**Oryza sativa HCAR 7-hydroxymethyl chlorophyll a reductase, chloroplastic**

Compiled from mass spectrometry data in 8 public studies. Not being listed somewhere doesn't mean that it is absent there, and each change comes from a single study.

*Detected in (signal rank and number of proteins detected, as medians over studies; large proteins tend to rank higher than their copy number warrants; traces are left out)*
leaf (Oryza sativa with Magnaporthe oryzae)	rank 560 of 2300 (1 study)
leaf	rank 1700 of 6800 (6 studies, 400 to 5200)
seedling	rank 2200 of 4200 (1 study)
shoot	rank 2900 of 4300 (1 study)
shoot (Oryza sativa with Rhizoctonia solani)	rank 2900 of 4300 (1 study)